## REEP5 Receptor expression-enhancing protein 5 in Bos taurus

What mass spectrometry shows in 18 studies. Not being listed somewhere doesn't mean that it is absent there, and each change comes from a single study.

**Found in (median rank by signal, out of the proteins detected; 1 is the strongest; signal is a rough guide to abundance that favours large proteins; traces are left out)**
- submandibular gland | rank 420 of 3100 (1 study)
- granulosa cells | rank 530 of 4100 (1 study)
- MDBK cells (Bos taurus with Caprine alphaherpesvirus 1) | rank 700 of 3100 (1 study)
- MDBK cells | rank 790 of 3100 (1 study)
- milk somatic cells | rank 650 of 1500 (1 study)
- anterior pituitary | rank 1100 of 3800 (1 study)
- peripheral blood lymphocytes | rank 760 of 1900 (1 study)
- myoblasts | rank 1300 of 4800 (1 study)
- cerebral cortex | rank 680 of 1200 (1 study)
- skeletal muscle | rank 620 of 940 (1 study)
- blastocyst | rank 1200 of 2200 (2 studies, 950 to 1400)
- kidney | rank 2000 of 5200 (1 study)
- rumen epithelium | rank 1600 of 3000 (1 study)
- cumulus cells | rank 1400 of 2100 (1 study)
- arcuate nucleus | rank 2000 of 4300 (1 study)

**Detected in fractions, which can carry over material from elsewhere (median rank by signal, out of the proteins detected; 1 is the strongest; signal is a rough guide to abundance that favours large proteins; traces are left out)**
- heart, mitochondria | rank 630 of 3500 (1 study)
- uterine fluid, extracellular vesicles | rank 580 of 2100 (1 study)

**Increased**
- primary bovine myoblast lines derived from skeletal muscle and expanded in culture; conventional differentiation medium vs undifferentiated myoblasts in myoblast medium: 1.8× (n=2)

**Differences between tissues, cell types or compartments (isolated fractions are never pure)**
- insoluble fraction of lens cortex fiber cells from bovine lenses; outer cortex region 1 vs outer cortex region 2: 2.5× higher (n=4)